**1700020N01Rikl (RIKEN cDNA 1700020N01 gene like) in Rattus norvegicus [A0A0G2K861]**

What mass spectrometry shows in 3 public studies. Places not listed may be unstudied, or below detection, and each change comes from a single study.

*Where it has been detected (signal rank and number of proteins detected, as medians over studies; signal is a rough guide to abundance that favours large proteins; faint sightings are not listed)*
testis; rank 1500 of 4400 (2 studies, 1100 to 1900)
spermatocytes; rank 2600 of 4300 (1 study)
spermatids; rank 2700 of 4200 (1 study)

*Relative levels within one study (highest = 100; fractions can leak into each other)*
testis 100

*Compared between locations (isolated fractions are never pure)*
Rattus norvegicus; testis vs kidney: quantified only in testis (n=4)